**Lipid droplet-associated hydrolase (sturkopf), Drosophila melanogaster [Q9W0H3]**

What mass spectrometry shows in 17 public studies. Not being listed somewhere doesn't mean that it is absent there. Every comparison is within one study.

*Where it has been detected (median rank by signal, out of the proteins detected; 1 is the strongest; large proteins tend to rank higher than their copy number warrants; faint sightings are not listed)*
male accessory gland [no. 420 of 1500 (1 study)]
prepupa [no. 1200 of 6900 (1 study)]
midgut [no. 710 of 1900 (2 studies, 660 to 770)]
S2R+ cells [no. 1100 of 4200 (1 study)]
head [no. 1500 of 4600 (4 studies, 670 to 2100)]
whole body [no. 1700 of 4900 (2 studies, 1200 to 2100)]
flight muscle [no. 1200 of 2200 (1 study)]
larva [no. 2100 of 5100 (2 studies, 1100 to 3100)]
testis [no. 2700 of 5700 (1 study)]

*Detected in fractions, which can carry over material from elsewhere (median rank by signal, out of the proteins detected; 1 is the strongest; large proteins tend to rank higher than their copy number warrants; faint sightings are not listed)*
S2 cells, lipid droplets [no. 33 of 4100 (1 study)]
L2-4 cells, membranes [no. 840 of 3900 (1 study)]

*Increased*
P. entomophila infection (16 h) vs uninfected [dissected guts of adult female Drosophila melanogaster]: 2.1-fold (n=5)

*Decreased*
additional heterozygous Xrp1 M2-73 mutation vs RpS3 heterozygous mutant alone [wing imaginal discs of third-instar larvae of Drosophila melanogaster]: 1.7-fold (n=3)